Title: BT_2690 Histidine ammonia-lyase (EC 4.3.1.3), Bacteroides thetaiotaomicron

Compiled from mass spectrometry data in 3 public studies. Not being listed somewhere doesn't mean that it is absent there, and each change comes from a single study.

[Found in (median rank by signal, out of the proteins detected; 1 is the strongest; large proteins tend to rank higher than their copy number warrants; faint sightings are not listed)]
cultured cells | #1100 of 1800 (2 studies, 720 to 1400)

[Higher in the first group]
egg-white protein vs glucose as sole carbon source — Bacteroides thetaiotaomicron VPI-5482 cultures in minimal medium — 5.1× (n=3)
mucin vs glucose as sole carbon source — Bacteroides thetaiotaomicron VPI-5482 cultures in minimal medium — 5.7× (n=3)
soy protein vs glucose as sole carbon source — Bacteroides thetaiotaomicron VPI-5482 cultures in minimal medium — 4.1× (n=3)
rokA (glucokinase) deletion vs wild type — whole cells of Bacteroides thetaiotaomicron VPI-5482 — 1.8× (n=5)
rokA deletion in ppGpp0 background vs ppGpp0 alone — whole cells of Bacteroides thetaiotaomicron VPI-5482 — 2.1× (n=6)

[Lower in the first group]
BT1221 (G6PDH) deletion vs wild type — whole cells of Bacteroides thetaiotaomicron VPI-5482 — 3.3× (n=6)
ppGpp0 in rokA deletion vs rokA deletion alone — whole cells of Bacteroides thetaiotaomicron VPI-5482 — 1.7× (n=5)